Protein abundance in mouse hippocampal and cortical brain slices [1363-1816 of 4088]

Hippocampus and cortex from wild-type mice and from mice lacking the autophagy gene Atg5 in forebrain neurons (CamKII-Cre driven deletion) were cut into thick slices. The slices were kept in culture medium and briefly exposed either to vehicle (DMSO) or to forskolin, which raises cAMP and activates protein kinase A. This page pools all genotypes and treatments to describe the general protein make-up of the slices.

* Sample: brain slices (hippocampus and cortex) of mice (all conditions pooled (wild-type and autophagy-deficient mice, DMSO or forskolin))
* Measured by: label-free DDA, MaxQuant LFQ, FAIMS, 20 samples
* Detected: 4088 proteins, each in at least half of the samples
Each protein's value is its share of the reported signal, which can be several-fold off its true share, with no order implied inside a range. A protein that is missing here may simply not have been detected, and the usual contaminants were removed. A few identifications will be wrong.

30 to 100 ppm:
* Abcb7
* Abcf2
* Abhd16a
* Abhd6
* Acp1
* Adcy2
* Adss1
* Adss2
* Afdn
* Agpat3
* Agrn
* Ak4
* Akap12
* Akr1e2
* Aldh3a2
* Aldh4a1
* Apba1
* Apc
* Aqp4
* Arfgef3
* Arfip2
* Arhgef12
* Arl6ip5
* Armt1
* Asap2
* Atad1
* Atg2b
* Atic
* Atl2
* Atxn2l
* Avl9
* Bcap31
* Bclaf1
* Bcr
* Bicd2
* Blvra
* Bphl
* Brinp1
* Brsk2
* Cacna1a
* Cacna1b
* Cacnb3
* Cacnb4
* Cadps2
* Calb2
* Calcoco1
* Camkk1
* Camsap2
* Capns1
* Caprin1
* Cars1
* Cbr3
* Ccar2
* Ccdc177
* Ccdc47
* Cd47
* Cd9
* Cdkl5
* Chl1
* Chmp4b
* Cit
* Clint1
* Clpb
* Clstn1
* Clvs1
* Cmas
* Cntfr
* Comt
* Copb2
* Cope
* Cpm
* Cpne1
* Cpne4
* Cpsf6
* Cpt1c
* Crocc
* Cryab
* Cryzl1
* Csnk1e
* Ctps1
* Cul4a
* Cyfip1
* Cyp46a1
* Cyth2
* Dagla
* Dbt
* Dclk2
* Dctn6
* Ddc
* Ddhd2
* Ddost
* Ddx17
* Ddx3x/D1Pas1
* Dgkg
* Dgkh
* Dgki
* Dgkz
* Dhrs1
* Dhx15
* Dip2a
* Dip2c
* Dlgap2
* Dmxl1
* Dnajb6
* Dock3
* Dpp3
* Dtna
* Ech1
* Ecpas
* Eftud2
* Eif2s2
* Eif2s3x
* Eif3d
* Eif3g
* Eif4a1
* Eif4a3
* Eif4e
* Eif4g1
* Eloc
* Elp3
* Enpp6
* Ephx1
* Eri3
* Erlin2
* Ero1a
* Erp44
* Esyt2
* Evl
* Exoc7
* Exoc8
* Ezr
* Faf2
* Fahd2a
* Fam131b
* Fam162a
* Farp1
* Farsa
* Fbxl16
* Fbxl20
* Fkbp3
* Fkbp8
* Flna
* Flnb
* Fmn2
* Fnbp1l
* Fry
* Fxr2
* Gabbr1
* Gabbr2
* Gabrg2
* Gars1
* Gart
* Gcdh
* Gclc
* Gldc
* Gnb4
* Gnl1
* Gnpda1
* Grk2
* Gsta4
* Hadh
* Hapln4
* Hcn2
* Hdgf
* Hdlbp
* Hexb
* Hibadh
* Hibch
* Hint3
* Hnrnpa0
* Hnrnpdl
* Hook3
* Hras
* Hsdl1
* Ide
* Igsf21
* Ildr2
* Ilf3
* Inpp5a
* Ipo7
* Iqsec3
* Itgav
* Jam3
* Kcna1
* Kcnd2
* Kcnip4
* Kcnq2
* Kctd12
* Khdrbs3
* Kif3b
* Kif5b
* Kpna1
* Ktn1
* Lactb
* Lamb2
* Lamc1
* Lancl1
* Lgalsl
* Lin7a
* Lmo7
* Lrrc47
* Lrrc57
* Lrrc59
* M6pr
* Map1s
* Map6d1
* Map7d2
* Mark3
* Mars1
* Mat2b
* Mcat
* Mcu
* Mff
* Mical3
* Mmut
* Mogs
* Mpp3
* Mpst
* Mtch1
* Mtch2
* Mtdh
* Mtmr7
* Mtmr9
* Mtx1
* Myh14
* Myh8
* Myo1b
* Myo6
* Nadk2
* Nars1
* Ncln
* Ndufa11
* Ndufa13
* Ndufaf2
* Ndufb3
* Ndufb7
* Ndufv3
* Nedd4
* Nfs1
* Nid2
* Nit1
* Nmt1
* Nrgn
* Nrxn2
* Nt5c
* Nucb1
* Nudc
* Numb
* Nutf2
* Oga
* Oplah
* Osbpl1a
* Oscp1
* Pafah1b3
* Paics
* Paip1
* Pak2
* Pak3
* Pcbp2
* Pcdh7
* Pcyox1l
* Pde10a
* Pde4b
* Pde4d
* Pdk2
* Pex5l
* Pfas
* Pgd
* Pgp
* Pgrmc2
* Picalm
* Pip4k2b
* Plaa
* Plch2
* Plcl2
* Pld3
* Plpbp
* Plppr4
* Plxna2
* Plxnb1
* Plxnd1
* Pmpca
* Pnp
* Ppfia1
* Ppif
* Ppm1f
* Ppp1r11
* Ppp1r21
* Ppp2r2d
* Ppp2r5a
* Ppp2r5e
* Ppp6r2
* Ppp6r3
* Prep
* Prkag2
* Prmt5
* Prorp
* Prpf19
* Prpf8
* Prune1
* Psd
* Psmb2
* Psmb6
* Psmb7
* Psmd14
* Psmd7
* Psme1
* Ptbp2
* Ptges2
* Ptk2
* Ptp4a2
* Ptpn11
* Ptpn23
* Ptpn9
* Puf60
* Pzp
* Qars1
* Rab11fip5
* Rab18
* Rab21
* Rab3b
* Rabep1
* Rac3
* Ralgapb
* Ranbp2
* Rasgrf1
* Rbbp7
* Rbm3
* Rcn1
* Reep5
* Rftn2
* Rgs10
* Rgs14
* Rgs7bp
* Rimoc1
* Rnh1
* Rpl11
* Rpl13
* Rpl13a
* Rpl19
* Rpl23
* Rpl24
* Rpl34
* Rpl36
* Rpl37a
* Rps13
* Rps14
* Rps17
* Rps19
* Rps2
* Rps28
* Rps29
* Rps5
* Rps6
* Rrbp1
* RTRAF
* Ruvbl1
* Ruvbl2
* Sacs
* Sae1
* Sar1a
* Sccpdh
* Scn1a
* Scp2
* Scyl2
* Sec14l2
* Septin2
* Sez6l2
* Sf3a1
* Sgta
* Sgtb
* Shisa7
* Slc17a6
* Slc1a4
* Slc24a2
* Slc27a4
* Slc2a1
* Slc39a10
* Slc6a1
* Slc6a7
* Slk
* Smap1
* Smarcc2
* Sms
* Snph
* Snrpd3
* Snx1
* Snx2
* Snx5
* Sord
* Sphkap
* Src
* Sri
* Srm
* Srpk2
* Stim1
* Stk32c
* Stmn3
* Stub1
* Sub1
* Suclg2
* Sult4a1
* Syap1
* Syncrip
* Taok1
* Tars1
* Tbc1d10b
* Tbcb
* Tceal3
* Tenm2
* Tf
* Tfam
* Tfrc
* Thnsl1
* Timm10
* Timm44
* Timm50
* Timm8a1
* Tln1
* Tmem11
* Tmem30a
* Tmx3
* Tnc
* Tnpo2
* Tollip
* Top1
* Tpd52
* Tpd52l2
* Tppp3
* Tra2b
* Trap1
* Trappc11
* Trappc8
* Trappc9
* Trim28
* Tsn
* Ttll12
* U2af1
* Uba2
* Ube2l3
* Uggt1
* Vamp1
* Vat1l
* Vps11
* Vps45
* Vps4a
* Vps50
* Vps52
* Wbp2
* Wdfy3
* Wdr13
* Wnk2
* Xpo1
* Xpo7